# Large ribosomal subunit protein bL19m (mrpl19) in Danio rerio

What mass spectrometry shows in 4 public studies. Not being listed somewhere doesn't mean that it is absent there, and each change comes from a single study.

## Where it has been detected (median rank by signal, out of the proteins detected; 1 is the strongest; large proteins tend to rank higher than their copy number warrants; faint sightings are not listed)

ventricle | rank 2300 of 5000 (1 study)
liver | rank 2700 of 5200 (1 study)
PAC2 cells | rank 3000 of 6400 (1 study)
atrium | rank 3100 of 5300 (1 study)
larval trunk | rank 3600 of 5700 (1 study)

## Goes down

day 18 (early stationary phase) vs day 7 (mid-exponential phase) [zebrafish PAC2 embryonic cell line cultured cells]: 1.8× (n=3)